SASH1 (Uncharacterized protein) in Gallus gallus

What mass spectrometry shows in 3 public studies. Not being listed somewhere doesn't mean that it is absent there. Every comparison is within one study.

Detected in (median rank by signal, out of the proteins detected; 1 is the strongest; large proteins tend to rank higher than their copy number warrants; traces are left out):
• embryonic fibroblasts [rank 1200 of 2300 (1 study)]
• bursa of Fabricius (Gallus gallus with Reticuloendotheliosis virus) [rank 3300 of 5600 (1 study)]

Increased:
• day 15 vs day 1 of chondrogenic culture — chondrogenic micromass cultures from chicken embryonic limb bud chondroprogenitor cells — 4.6x (n=3)
• day 6 vs day 1 of chondrogenic culture — chondrogenic micromass cultures from chicken embryonic limb bud chondroprogenitor cells — 3.1x (n=3)